## rpsa (40S ribosomal protein SA) in Xenopus tropicalis [A0A6I8PMN9]

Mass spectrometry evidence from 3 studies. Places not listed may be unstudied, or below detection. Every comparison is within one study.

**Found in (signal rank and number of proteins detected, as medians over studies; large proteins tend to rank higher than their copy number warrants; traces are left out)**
• toe tip with claw: rank 72 of 2100 (1 study)
• embryo: rank 70 of 1900 (1 study)
• toe tip: rank 97 of 2300 (1 study)
• back skin: rank 110 of 2100 (1 study)

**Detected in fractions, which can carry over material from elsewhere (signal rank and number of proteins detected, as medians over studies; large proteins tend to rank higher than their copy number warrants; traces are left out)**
• skin, stratum corneum: rank 300 of 1200 (1 study)